**Human HEK293 mitoplasts lacking ATP synthase subunits c and OSCP, with and without additional ATPAF1 deletion**

Mitoplasts (mitochondria stripped of their outer membrane) were prepared from HEK293 cells in which ATP synthase subunit c and the OSCP subunit had been deleted by CRISPR. Without these subunits the catalytic F1-module can still form but cannot join the membrane part of the enzyme. The comparison is between this line and a derivative in which the assembly factor ATPAF1, a chaperone that helps the β-subunits enter the F1-module, was also disrupted.

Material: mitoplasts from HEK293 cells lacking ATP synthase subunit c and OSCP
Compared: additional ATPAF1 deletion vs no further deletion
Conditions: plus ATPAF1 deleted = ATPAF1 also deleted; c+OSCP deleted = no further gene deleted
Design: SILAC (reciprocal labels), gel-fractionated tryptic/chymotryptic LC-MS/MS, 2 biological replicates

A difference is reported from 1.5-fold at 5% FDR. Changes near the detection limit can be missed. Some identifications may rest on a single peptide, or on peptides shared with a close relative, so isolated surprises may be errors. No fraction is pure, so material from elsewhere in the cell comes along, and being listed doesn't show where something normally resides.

Of 2831 proteins tested, none was higher and 1 lower in “plus ATPAF1 deleted” than in “c+OSCP deleted”.

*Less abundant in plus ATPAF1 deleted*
ATPAF1: 10x, 2/2 agree.

ATPAF1 itself falls about tenfold, which confirms the disruption. The two lines are separately derived CRISPR clones.